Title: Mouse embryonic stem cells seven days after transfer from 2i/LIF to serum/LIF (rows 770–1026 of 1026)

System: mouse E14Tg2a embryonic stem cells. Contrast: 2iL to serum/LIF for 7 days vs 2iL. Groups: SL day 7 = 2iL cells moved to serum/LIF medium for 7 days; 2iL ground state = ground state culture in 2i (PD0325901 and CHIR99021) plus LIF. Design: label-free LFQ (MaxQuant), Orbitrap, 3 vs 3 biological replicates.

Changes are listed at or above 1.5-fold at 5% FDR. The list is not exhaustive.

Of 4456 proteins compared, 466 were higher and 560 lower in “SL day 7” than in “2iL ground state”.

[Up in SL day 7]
• Leucine--tRNA ligase, cytoplasmic (Lars1) [Q8BMJ2]; 1.6×, 3/3 agree
• Sal-like protein 4 (Sall4) [Q8BX22]; 1.6×, 3/3 agree
• Importin-5 (Ipo5) [Q8BKC5]; 1.6×, 3/3 agree
• Kinesin-like protein KIF11 (Kif11) [Q6P9P6]; 1.6×, 3/3 agree
• Protein pelota homolog (Pelo) [Q80X73]; 1.6×, 3/3 agree
• Trifunctional purine biosynthetic protein adenosine-3 (Gart) [Q64737]; 1.6×, 3/3 agree
• Histone deacetylase complex subunit SAP30 (Sap30) [O88574]; 1.6×, 3/3 agree
• COMM domain-containing protein 5 (Commd5) [Q8R395]; 1.6×, 3/3 agree
• Aurora kinase B (Aurkb) [O70126]; 1.6×, 3/3 agree
• Rap1 GTPase-GDP dissociation stimulator 1 (Rap1gds1) [E9Q912]; 1.6×, 3/3 agree
• Retinol dehydrogenase 11 (Rdh11) [Q9QYF1]; 1.6×, 3/3 agree
• Integrin alpha-6 (Itga6) [Q61739]; 1.6×, 3/3 agree
• Pleckstrin homology domain-containing family A member 1 (Plekha1) [Q8BUL6]; 1.6×, 3/3 agree
• Tumor susceptibility gene 101 protein (Tsg101) [Q61187]; 1.6×, 3/3 agree
• Aldo-keto reductase family 1 member B1 (Akr1b1) [P45376]; 1.6×, 3/3 agree
• WD repeat domain phosphoinositide-interacting protein 2 (Wipi2) [Q80W47]; 1.6×, 3/3 agree
• Transcription elongation factor A protein 3 (Tcea3) [P23881]; 1.6×, 3/3 agree
• Ras suppressor protein 1 (Rsu1) [Q01730]; 1.6×, 3/3 agree
• Activating signal cointegrator 1 complex subunit 1 (Ascc1) [Q9D8Z1]; 1.6×, 3/3 agree
• Ubiquitin-conjugating enzyme E2 S (Ube2s) [Q921J4]; 1.6×, 3/3 agree
• Serine/threonine-protein kinase Nek1 (Nek1) [P51954]; 1.6×, 3/3 agree
• Gem-associated protein 5 (Gemin5) [Q8BX17]; 1.6×, 3/3 agree
• Deaminated glutathione amidase (Nit1) [Q8VDK1]; 1.6×, 3/3 agree
• Solute carrier family 35 member E1 (Slc35e1) [Q8CD26]; 1.6×, 3/3 agree
• 14-3-3 protein theta (Ywhaq) [P68254]; 1.6×, 3/3 agree
• Huntingtin-interacting protein K (Hypk) [Q9CR41]; 1.6×, 3/3 agree
• Ribonuclease 3 (Drosha) [Q5HZJ0]; 1.6×, 3/3 agree
• Nucleolar GTP-binding protein 2 (Gnl2) [Q99LH1]; 1.6×, 3/3 agree
• Phosphoglycerate kinase 1 (Pgk1) [P09411]; 1.6×, 3/3 agree
• Phosphoenolpyruvate carboxykinase [GTP], mitochondrial (Pck2) [Q8BH04]; 1.6×, 3/3 agree
• Exosome complex exonuclease RRP44 (Dis3) [Q9CSH3]; 1.5×, 3/3 agree
• Eukaryotic translation initiation factor 5 (Eif5) [P59325]; 1.5×, 3/3 agree
• Phosphatidylinositol 4-kinase type 2-alpha (Pi4k2a) [Q2TBE6]; 1.5×, 3/3 agree
• Mediator of RNA polymerase II transcription subunit 23 (Med23) [Q80YQ2]; 1.5×, 3/3 agree
• Eukaryotic peptide chain release factor subunit 1 (Etf1) [Q8BWY3]; 1.5×, 3/3 agree
• Nucleolar protein 12 (Nol12) [Q8BG17]; 1.5×, 3/3 agree
• Basal cell adhesion molecule (Bcam) [Q9R069]; 1.5×, 3/3 agree
• Protein cereblon (Crbn) [Q8C7D2]; 1.5×, 3/3 agree
• Ubiquitin conjugation factor E4 B (Ube4b) [Q9ES00]; 1.5×, 3/3 agree
• Probable U3 small nucleolar RNA-associated protein 11 (Utp11) [Q9CZJ1]; 1.5×, 3/3 agree
• Density-regulated protein (Denr) [Q9CQJ6]; 1.5×, 3/3 agree
• E3 ubiquitin-protein ligase makorin-1 (Mkrn1) [Q9QXP6]; 1.5×, 3/3 agree
• 4-trimethylaminobutyraldehyde dehydrogenase (Aldh9a1) [Q9JLJ2]; 1.5×, 3/3 agree
• Synaptobrevin homolog YKT6 (Ykt6) [Q9CQW1]; 1.5×, 3/3 agree
• Protein arginine N-methyltransferase 7 (Prmt7) [Q922X9]; 1.5×, 3/3 agree
• Zinc phosphodiesterase ELAC protein 2 (Elac2) [Q80Y81]; 1.5×, 3/3 agree
• PCNA-associated factor (Pclaf) [Q9CQX4]; 1.5×, 2/2 agree
• Acetyl-CoA carboxylase 1 (Acaca) [Q5SWU9]; 1.5×, 3/3 agree
• Vesicle transport protein GOT1B (Golt1b) [Q9CR60]; 1.5×, 3/3 agree
• U3 small nucleolar RNA-associated protein 25 homolog (Utp25) [Q8BTT6]; 1.5×, 3/3 agree
• NmrA-like family domain-containing protein 1 (Nmral1) [Q8K2T1]; 1.5×, 3/3 agree
• Syntaxin-7 (Stx7) [O70439]; 1.5×, 3/3 agree
• Inorganic pyrophosphatase (Ppa1) [Q9D819]; 1.5×, 3/3 agree
• Nucleoporin Nup37 (Nup37) [Q9CWU9]; 1.5×, 3/3 agree
• Ubiquilin-1 (Ubqln1) [Q8R317]; 1.5×, 3/3 agree
• Tight junction protein 2 (Tjp2) [Q9Z0U1]; 1.5×, 3/3 agree
• F-actin-capping protein subunit alpha-1 (Capza1) [P47753]; 1.5×, 3/3 agree
• General transcription factor II-I (Gtf2i) [Q9ESZ8]; 1.5×, 3/3 agree
• Signal peptidase complex catalytic subunit SEC11C (Sec11c) [Q9D8V7]; 1.5×, 3/3 agree
• Cullin-4B (Cul4b) [A2A432]; 1.5×, 3/3 agree
• mRNA cap guanine-N(7) methyltransferase (Rnmt) [Q9D0L8]; 1.5×, 3/3 agree
• Erythroid differentiation-related factor 1 (Edrf1) [Q6GQV7]; 1.5×, 3/3 agree
• aldose reductase (Akr1b10) [G5E895]; 1.5×, 3/3 agree
• Ubiquitin-conjugating enzyme E2 variant 1 (Ube2v1) [Q9CZY3]; 1.5×, 3/3 agree
• Serine/threonine-protein kinase RIO1 (Riok1) [Q922Q2]; 1.5×, 3/3 agree
• ADP-ribose pyrophosphatase, mitochondrial (Nudt9) [Q8BVU5]; 1.5×, 3/3 agree
• Ubiquitin carboxyl-terminal hydrolase 36 (Usp36) [B1AQJ2]; 1.5×, 3/3 agree
• S1 RNA-binding domain-containing protein 1 (Srbd1) [Q497V5]; 1.5×, 3/3 agree
• Centromere protein F (Cenpf) [E9Q3P4]; 1.5×, 3/3 agree
• RRP12-like protein (Rrp12) [Q6P5B0]; 1.5×, 3/3 agree
• Cytochrome c oxidase subunit 2 (Mtco2) [P00405]; 1.5×, 3/3 agree
• U3 small nucleolar RNA-associated protein 14 homolog A (Utp14a) [Q640M1]; 1.5×, 3/3 agree
• tRNA (guanine(37)-N(1))-methyltransferase (Trmt5) [Q9D0C4]; 1.5×, 3/3 agree
• Cadherin-1 (Cdh1) [P09803]; 1.5×, 3/3 agree
• Separin (Espl1) [P60330]; 1.5×, 3/3 agree
• Secretory carrier-associated membrane protein 1 (Scamp1) [Q8K021]; 1.5×, 3/3 agree
• DNA repair protein RAD50 (Rad50) [P70388]; 1.5×, 3/3 agree
• Alpha-2-macroglobulin receptor-associated protein (Lrpap1) [P55302]; 1.5×, 3/3 agree
• Nucleoporin Nup43 (Nup43) [P59235]; 1.5×, 3/3 agree
• N-alpha-acetyltransferase 25, NatB auxiliary subunit (Naa25) [Q8BWZ3]; 1.5×, 3/3 agree
• Cytotoxic granule associated RNA binding protein TIA1 (Tia1) [P52912]; 1.5×, 3/3 agree

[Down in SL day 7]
• Methylcytosine dioxygenase TET2 (Tet2) [Q4JK59]; 1.7×, 3/3 agree
• ATP synthase F(1) complex subunit epsilon, mitochondrial (Atp5f1e) [P56382]; 1.7×, 3/3 agree
• cAMP-dependent protein kinase type II-alpha regulatory subunit (Prkar2a) [P12367]; 1.7×, 3/3 agree
• POZ (BTB) and AT hook-containing zinc finger 1 (Patz1) [Q5NBY9]; 1.7×, 3/3 agree
• Zinc finger protein-like 1 (Zfpl1) [Q9DB43]; 1.7×, 3/3 agree
• Cysteine protease ATG4B (Atg4b) [Q8BGE6]; 1.7×, 3/3 agree
• Lysosomal protective protein (Ctsa) [P16675]; 1.7×, 3/3 agree
• Hydroxyacyl-coenzyme A dehydrogenase, mitochondrial (Hadh) [Q61425]; 1.7×, 3/3 agree
• CYFIP-related Rac1 interactor B (Cyrib) [Q921M7]; 1.7×, 3/3 agree
• RAC-beta serine/threonine-protein kinase (Akt2) [Q60823]; 1.7×, 3/3 agree
• DNA repair and recombination protein RAD54-like (Rad54l) [P70270]; 1.7×, 3/3 agree
• Glucosamine-6-phosphate deaminase 1 (Gnpda1) [O88958]; 1.7×, 3/3 agree
• Breast cancer type 1 susceptibility protein homolog (Brca1) [P48754]; 1.7×, 3/3 agree
• ADP-ribosylation factor GTPase-activating protein 3 (Arfgap3) [Q9D8S3]; 1.7×, 3/3 agree
• UPF0488 protein C8orf33 homolog (Q3U6N9); 1.7×, 3/3 agree
• Glutaryl-CoA dehydrogenase, mitochondrial (Gcdh) [Q60759]; 1.7×, 3/3 agree
• Very-long-chain (3R)-3-hydroxyacyl-CoA dehydratase 3 (Hacd3) [Q8K2C9]; 1.7×, 3/3 agree
• Thymidine kinase, cytosolic (Tk1) [P04184]; 1.7×, 3/3 agree
• Hepatocyte growth factor-regulated tyrosine kinase substrate (Hgs) [Q99LI8]; 1.7×, 3/3 agree
• ATPase family, AAA domain containing 2B (Atad2b) [E9Q166]; 1.7×, 2/2 agree
• Enolase-phosphatase E1 (Enoph1) [Q8BGB7]; 1.7×, 3/3 agree
• COMM domain-containing protein 8 (Commd8) [Q9CZG3]; 1.7×, 2/2 agree
• Serine/threonine-protein kinase 38 (Stk38) [Q91VJ4]; 1.7×, 3/3 agree
• SH3 domain-binding glutamic acid-rich-like protein 2 (Sh3bgrl2) [Q8BG73]; 1.7×, 3/3 agree
• Probable ATP-dependent RNA helicase DDX17 (Ddx17) [Q501J6]; 1.7×, 3/3 agree
• Bromodomain-containing protein 1 (Brd1) [G5E8P1]; 1.7×, 3/3 agree
• Ferric-chelate reductase 1 (FRRS1) [Q8K385]; 1.7×, 2/2 agree
• Thioredoxin (Txn) [P10639]; 1.7×, 3/3 agree
• Frataxin, mitochondrial (Fxn) [O35943]; 1.7×, 3/3 agree
• NADH dehydrogenase [ubiquinone] 1 alpha subcomplex subunit 10, mitochondrial (Ndufa10) [Q99LC3]; 1.7×, 3/3 agree
• R86 (Serpinb9b) [Q9DAV6]; 1.7×, 3/3 agree
• Non-selective voltage-gated ion channel VDAC1 (Vdac1) [Q60932]; 1.7×, 3/3 agree
• E1A-binding protein p400 (Ep400) [Q8CHI8]; 1.7×, 3/3 agree
• Ankyrin repeat and MYND domain-containing protein 2 (Ankmy2) [Q3TPE9]; 1.7×, 3/3 agree
• Reticulon-4 (Rtn4) [Q99P72]; 1.7×, 3/3 agree
• Glucocorticoid modulatory element-binding protein 2 (Gmeb2) [P58929]; 1.7×, 2/2 agree
• Thioredoxin reductase 1, cytoplasmic (Txnrd1) [Q9JMH6]; 1.7×, 3/3 agree
• Cyclin-L1 (Ccnl1) [Q52KE7]; 1.7×, 3/3 agree
• Transcriptional repressor p66-beta (Gatad2b) [Q8VHR5]; 1.6×, 3/3 agree
• Chromosome transmission fidelity protein 18 homolog (Chtf18) [Q8BIW9]; 1.6×, 3/3 agree
• COMM domain-containing protein 4 (Commd4) [Q9CQ02]; 1.6×, 3/3 agree
• TAF5-like RNA polymerase II p300/CBP-associated factor-associated factor 65 kDa subunit 5L (Taf5l) [Q91WQ5]; 1.6×, 2/2 agree
• Snf2-related CREBBP activator protein (Srcap) [E9Q9V7]; 1.6×, 3/3 agree
• E3 ubiquitin-protein ligase ARIH2 (Arih2) [Q9Z1K6]; 1.6×, 3/3 agree
• Lipid droplet-regulating VLDL assembly factor AUP1 (Aup1) [P70295]; 1.6×, 3/3 agree
• Ribonuclease H2 subunit A (Rnaseh2a) [Q9CWY8]; 1.6×, 3/3 agree
• GTPase HRas (Hras) [Q61411]; 1.6×, 3/3 agree
• Histone H3.3C (H3-5/H3-3a) [P02301]; 1.6×, 3/3 agree
• Putative helicase MOV-10 (Mov10) [P23249]; 1.6×, 3/3 agree
• Unconventional myosin-Ie (Myo1e) [E9Q634]; 1.6×, 3/3 agree
• Aconitate hydratase, mitochondrial (Aco2) [Q99KI0]; 1.6×, 3/3 agree
• Serine/threonine-protein phosphatase CPPED1 (Cpped1) [Q8BFS6]; 1.6×, 3/3 agree
• WW domain-containing adapter protein with coiled-coil (Wac) [Q924H7]; 1.6×, 2/2 agree
• Cytochrome b-c1 complex subunit 7 (Uqcrb) [Q9D855]; 1.6×, 3/3 agree
• Calumenin (Calu) [O35887]; 1.6×, 3/3 agree
• Serine hydrolase BPHL (Bphl) [Q8R164]; 1.6×, 3/3 agree
• Nuclear cap-binding protein subunit 3 (Ncbp3) [Q8BZR9]; 1.6×, 3/3 agree
• Protein PALS2 (Pals2) [Q9JLB0]; 1.6×, 3/3 agree
• NADH dehydrogenase [ubiquinone] iron-sulfur protein 4, mitochondrial (Ndufs4) [Q9CXZ1]; 1.6×, 3/3 agree
• Thymidylate synthase (Tyms) [P07607]; 1.6×, 3/3 agree
• Tudor-interacting repair regulator protein (Nudt16l1) [Q8VHN8]; 1.6×, 3/3 agree
• Prolyl endopeptidase (Prep) [Q9QUR6]; 1.6×, 3/3 agree
• Aldehyde dehydrogenase family 16 member A1 (Aldh16a1) [Q571I9]; 1.6×, 3/3 agree
• DNA ligase 1 (Lig1) [P37913]; 1.6×, 3/3 agree
• Lysophosphatidic acid phosphatase type 6 (Acp6) [Q8BP40]; 1.6×, 3/3 agree
• Tyrosine-protein phosphatase non-receptor type 6 (Ptpn6) [P29351]; 1.6×, 3/3 agree
• BCAS3 microtubule associated cell migration factor (Bcas3) [Q8CCN5]; 1.6×, 3/3 agree
• Cyclin-dependent kinases regulatory subunit 2 (Cks2) [P56390]; 1.6×, 3/3 agree
• Maz protein (Maz) [Q05DR9]; 1.6×, 3/3 agree
• Aspartoacylase (Aspa) [Q8R3P0]; 1.6×, 2/2 agree
• Pseudouridylate synthase 1 homolog (Pus1) [Q9WU56]; 1.6×, 3/3 agree
• Sororin (Cdca5) [Q9CPY3]; 1.6×, 2/2 agree
• Metaxin-2 (Mtx2) [O88441]; 1.6×, 3/3 agree
• Pleckstrin homology domain-containing family A member 7 (Plekha7) [Q3UIL6]; 1.6×, 3/3 agree
• Cytosolic Fe-S cluster assembly factor NUBP1 (Nubp1) [Q9R060]; 1.6×, 3/3 agree
• AP2-associated protein kinase 1 (Aak1) [Q3UHJ0]; 1.6×, 3/3 agree
• E3 UFM1-protein ligase 1 (Ufl1) [Q8CCJ3]; 1.6×, 3/3 agree
• CDGSH iron-sulfur domain-containing protein 3, mitochondrial (Cisd3) [B1AR13]; 1.6×, 3/3 agree
• MOB kinase activator 1B (Mob1b/Mob1a) [Q8BPB0]; 1.6×, 3/3 agree
• Alpha-ketoglutarate dehydrogenase component 4 (Kgd4) [Q9CQX8]; 1.6×, 3/3 agree
• Transcription factor MafG (Mafg) [O54790]; 1.6×, 3/3 agree
• UV excision repair protein RAD23 homolog A (Rad23a) [P54726]; 1.6×, 3/3 agree
• Dr1-associated corepressor (Drap1) [Q9D6N5]; 1.6×, 3/3 agree
• FAD-linked sulfhydryl oxidase ALR (Gfer) [P56213]; 1.6×, 3/3 agree
• A-kinase anchor protein 1, mitochondrial (Akap1) [O08715]; 1.6×, 3/3 agree
• Long-chain-fatty-acid--CoA ligase 1 (Acsl1) [P41216]; 1.6×, 3/3 agree
• 6-phosphogluconate dehydrogenase, decarboxylating (Pgd) [Q9DCD0]; 1.6×, 3/3 agree
• Proteasome assembly chaperone 4 (Psmg4) [P0C7N9]; 1.6×, 3/3 agree
• NADH dehydrogenase [ubiquinone] 1 beta subcomplex subunit 5, mitochondrial (Ndufb5) [Q9CQH3]; 1.6×, 3/3 agree
• 3-ketoacyl-CoA thiolase, mitochondrial (Acaa2) [Q8BWT1]; 1.6×, 3/3 agree
• UDP-glucose:glycoprotein glucosyltransferase 1 (Uggt1) [Q6P5E4]; 1.6×, 3/3 agree
• Mitochondrial carrier homolog 1 (Mtch1) [Q791T5]; 1.6×, 3/3 agree
• Signal transducer and activator of transcription 2 (Stat2) [Q9WVL2]; 1.6×, 2/2 agree
• Protein O-mannosyl-transferase TMTC3 (Tmtc3) [Q8BRH0]; 1.6×, 3/3 agree
• IST1 homolog (Ist1) [Q9CX00]; 1.6×, 3/3 agree
• Calpastatin (Cast) [P51125]; 1.6×, 3/3 agree
• Large ribosomal subunit protein bL32m (Mrpl32) [Q9DCI9]; 1.6×, 3/3 agree
• Succinate dehydrogenase [ubiquinone] flavoprotein subunit, mitochondrial (Sdha) [Q8K2B3]; 1.6×, 3/3 agree
• Tumor protein D53 (Tpd52l1) [O54818]; 1.6×, 3/3 agree
• Delta-aminolevulinic acid dehydratase (Alad) [P10518]; 1.6×, 3/3 agree
• RING finger protein 17 (Rnf17) [Q99MV7]; 1.6×, 3/3 agree
• PDZ domain-containing protein GIPC1 (Gipc1) [Q9Z0G0]; 1.6×, 3/3 agree
• Lys-63-specific deubiquitinase BRCC36 (Brcc3) [P46737]; 1.6×, 3/3 agree
• Succinate--CoA ligase [ADP-forming] subunit beta, mitochondrial (Sucla2) [Q9Z2I9]; 1.6×, 3/3 agree
• 3-phosphoinositide-dependent protein kinase 1 (Pdpk1) [Q9Z2A0]; 1.6×, 3/3 agree
• Negative elongation factor E (Nelfe) [P19426]; 1.6×, 3/3 agree
• Superoxide dismutase [Mn], mitochondrial (Sod2) [P09671]; 1.6×, 3/3 agree
• Ras-related protein Rab-4B (Rab4b) [Q91ZR1]; 1.6×, 3/3 agree
• Vacuolar ATPase assembly protein VMA12 (Vma12) [Q5SYH2]; 1.6×, 3/3 agree
• N-alpha-acetyltransferase 40 (Naa40) [Q8VE10]; 1.6×, 3/3 agree
• Ribonuclease H2 subunit B (Rnaseh2b) [Q80ZV0]; 1.6×, 3/3 agree
• Peptidyl-prolyl cis-trans isomerase FKBP3 (Fkbp3) [Q62446]; 1.6×, 3/3 agree
• Tricarboxylate transport protein, mitochondrial (Slc25a1) [Q8JZU2]; 1.6×, 3/3 agree
• DNA replication licensing factor MCM5 (Mcm5) [P49718]; 1.6×, 3/3 agree
• Tubulin beta-2B chain (Tubb2b) [Q9CWF2]; 1.6×, 3/3 agree
• Methylthioribulose-1-phosphate dehydratase (Apip) [Q9WVQ5]; 1.6×, 3/3 agree
• RNA binding protein fox-1 homolog 2 (Rbfox2/Rbfox1) [Q8BP71]; 1.6×, 3/3 agree
• Charged multivesicular body protein 2b (Chmp2b) [Q8BJF9]; 1.6×, 3/3 agree
• SPRY domain-containing protein 4 (Spryd4) [Q91WK1]; 1.6×, 3/3 agree
• Apoptosis-associated speck-like protein containing a CARD (Pycard) [Q9EPB4]; 1.6×, 3/3 agree
• Transmembrane 9 superfamily member 4 (Tm9sf4) [Q8BH24]; 1.6×, 3/3 agree
• DnaJ homolog subfamily B member 1 (Dnajb1) [Q9QYJ3]; 1.6×, 3/3 agree
• Methylcrotonoyl-CoA carboxylase subunit alpha, mitochondrial (Mccc1) [Q99MR8]; 1.6×, 3/3 agree
• NAD(P)H-hydrate epimerase (Naxe) [Q8K4Z3]; 1.6×, 3/3 agree
• Solute carrier family 2, facilitated glucose transporter member 3 (Slc2a3) [P32037]; 1.6×, 3/3 agree
• Microtubule-associated protein 4 (Map4) [P27546]; 1.5×, 3/3 agree
• Guanine nucleotide-binding protein G(I)/G(S)/G(O) subunit gamma-5 (Gng5) [Q80SZ7]; 1.5×, 3/3 agree
• Cytochrome c oxidase subunit 5A, mitochondrial (Cox5a) [P12787]; 1.5×, 3/3 agree
• ATP synthase F(0) complex subunit g, mitochondrial (Atp5mg) [Q9CPQ8]; 1.5×, 3/3 agree
• Acyl-CoA-binding protein (Dbi) [P31786]; 1.5×, 3/3 agree
• ATP-citrate synthase (Acly) [Q3V117]; 1.5×, 3/3 agree
• Dual specificity tyrosine-phosphorylation-regulated kinase 1A (Dyrk1a) [Q61214]; 1.5×, 3/3 agree
• Echinoderm microtubule-associated protein-like 2 (Eml2) [Q7TNG5]; 1.5×, 3/3 agree
• Palmitoyl-protein thioesterase 1 (Ppt1) [O88531]; 1.5×, 3/3 agree
• Cytochrome b-c1 complex subunit 2, mitochondrial (Uqcrc2) [Q9DB77]; 1.5×, 3/3 agree
• Protein O-GlcNAcase (Oga) [Q9EQQ9]; 1.5×, 3/3 agree
• Protein canopy homolog 3 (Cnpy3) [Q9DAU1]; 1.5×, 3/3 agree
• NAD kinase 2, mitochondrial (Nadk2) [Q8C5H8]; 1.5×, 3/3 agree
• SHC-transforming protein 1 (Shc1) [P98083]; 1.5×, 2/2 agree
• Core-binding factor subunit beta (Cbfb) [Q08024]; 1.5×, 3/3 agree
• Cohesin subunit SA-1 (Stag1) [Q9D3E6]; 1.5×, 3/3 agree
• 3'(2'),5'-bisphosphate nucleotidase 1 (Bpnt1) [Q9Z0S1]; 1.5×, 3/3 agree
• Ataxin-3 (Atxn3) [Q9CVD2]; 1.5×, 3/3 agree
• 2-oxoadipate dehydrogenase complex component E1 (Dhtkd1) [A2ATU0]; 1.5×, 3/3 agree
• ADP-ribosylation factor-binding protein GGA1 (Gga1) [Q8R0H9]; 1.5×, 3/3 agree
• Coiled-coil domain-containing protein 6 (Ccdc6) [D3YZP9]; 1.5×, 3/3 agree
• Fragile X messenger ribonucleoprotein 1 (Fmr1) [P35922]; 1.5×, 3/3 agree
• Delta(3,5)-Delta(2,4)-dienoyl-CoA isomerase, mitochondrial (Ech1) [O35459]; 1.5×, 3/3 agree
• ATP-dependent RNA helicase DDX3Y (Ddx3y) [Q62095]; 1.5×, 3/3 agree
• ATPase family AAA domain-containing protein 2 (Atad2) [Q8CDM1]; 1.5×, 3/3 agree
• Histone-lysine N-methyltransferase EZH2 (Ezh2) [Q61188]; 1.5×, 3/3 agree
• ATP synthase mitochondrial F1 complex assembly factor 1 (Atpaf1) [Q811I0]; 1.5×, 3/3 agree
• Sorting nexin-2 (Snx2) [Q9CWK8]; 1.5×, 3/3 agree
• ATP synthase F(0) complex subunit k, mitochondrial (Atp5mk) [Q78IK2]; 1.5×, 2/2 agree
• Peroxisomal carnitine O-octanoyltransferase (Crot) [Q9DC50]; 1.5×, 3/3 agree
• Growth hormone-regulated TBC protein 1 (Grtp1) [Q9D3N8]; 1.5×, 3/3 agree
• Probable E3 ubiquitin-protein ligase IRF2BPL (Irf2bpl) [Q8K3X4]; 1.5×, 3/3 agree
• Ribonuclease inhibitor (Rnh1) [Q91VI7]; 1.5×, 3/3 agree
• Methionine synthase (Mtr) [A6H5Y3]; 1.5×, 3/3 agree
• Transcriptional repressor NF-X1 (Nfx1) [B1AY10]; 1.5×, 3/3 agree
• PH-interacting protein (Phip) [Q8VDD9]; 1.5×, 3/3 agree
• Neutral amino acid transporter B(0) (Slc1a5) [P51912]; 1.5×, 3/3 agree
• N(G),N(G)-dimethylarginine dimethylaminohydrolase 1 (Ddah1) [Q9CWS0]; 1.5×, 3/3 agree
• Formin-binding protein 1-like (Fnbp1l) [Q8K012]; 1.5×, 3/3 agree
• U6 snRNA-associated Sm-like protein LSm2 (Lsm2) [O35900]; 1.5×, 3/3 agree
• Transmembrane emp24 domain-containing protein 1 (Tmed1) [Q3V009]; 1.5×, 3/3 agree
• Probable cysteine--tRNA ligase, mitochondrial (Cars2) [Q8BYM8]; 1.5×, 3/3 agree
• Succinate-semialdehyde dehydrogenase, mitochondrial (Aldh5a1) [Q8BWF0]; 1.5×, 3/3 agree
• Telomerase RNA component interacting RNase (Trir) [Q9D735]; 1.5×, 3/3 agree
• ATP-dependent (S)-NAD(P)H-hydrate dehydratase (Naxd) [Q9CZ42]; 1.5×, 3/3 agree
• Sterol-4-alpha-carboxylate 3-dehydrogenase, decarboxylating (Nsdhl) [Q9R1J0]; 1.5×, 3/3 agree
• MICOS complex subunit Mic27 (Apool) [Q78IK4]; 1.5×, 2/2 agree
• Telomeric repeat-binding factor 2 (Terf2) [O35144]; 1.5×, 3/3 agree
• Cytokine-like nuclear factor N-PAC (Glyr1) [Q922P9]; 1.5×, 3/3 agree
• Mitochondrial import receptor subunit TOM5 homolog (Tomm5) [B1AXP6]; 1.5×, 3/3 agree
• Sodium/potassium-transporting ATPase subunit beta-1 (Atp1b1) [P14094]; 1.5×, 3/3 agree